# Serum lipids in secondary progressive versus benign multiple sclerosis, positive-ion LC-MS

Serum of people with secondary progressive multiple sclerosis was compared with serum from people with benign MS by reversed-phase LC-MS in positive-ion mode. Secondary progressive disease brings gradually accumulating disability after an initial relapsing phase, while benign MS remains mild over many years. Positive mode covers phosphatidylcholines, sphingomyelins, lysophospholipids, triglycerides and cholesteryl esters.

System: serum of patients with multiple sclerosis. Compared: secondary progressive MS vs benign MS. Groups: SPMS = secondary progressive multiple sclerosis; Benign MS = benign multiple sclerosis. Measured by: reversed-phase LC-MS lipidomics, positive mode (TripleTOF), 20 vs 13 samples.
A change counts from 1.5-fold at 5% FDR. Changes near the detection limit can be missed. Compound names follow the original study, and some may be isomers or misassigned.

Of 225 compounds compared, 1 was higher and none lower in “SPMS” than in “Benign MS”.

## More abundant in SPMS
molecule,factor,consistent_replicates
PE P-40:4,1.9×,20/20

One lipid, the ether-linked plasmalogen PE P-40:4, passed the test, and it is higher in progressive disease. Plasmalogens are abundant in myelin and act as antioxidants in membranes, but a single serum species gives limited insight into disease course.